# Akkermansia muciniphila Amuc_0058 (ATP:guanido phosphotransferase)

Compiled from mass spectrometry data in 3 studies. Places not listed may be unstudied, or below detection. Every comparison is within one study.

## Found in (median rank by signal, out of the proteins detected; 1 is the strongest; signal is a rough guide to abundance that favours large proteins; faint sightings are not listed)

- cultured cells  #470 of 1100 (2 studies, 370 to 570)

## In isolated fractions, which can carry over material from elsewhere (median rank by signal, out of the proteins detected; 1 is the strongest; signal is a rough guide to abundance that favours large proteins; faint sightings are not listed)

- cultured cells, extracellular vesicles  #130 of 1200 (1 study)

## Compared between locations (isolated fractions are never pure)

- extracellular vesicles vs EV-free supernatant — secreted fractions of Akkermansia muciniphila culture medium — 8.9-fold higher (n=3)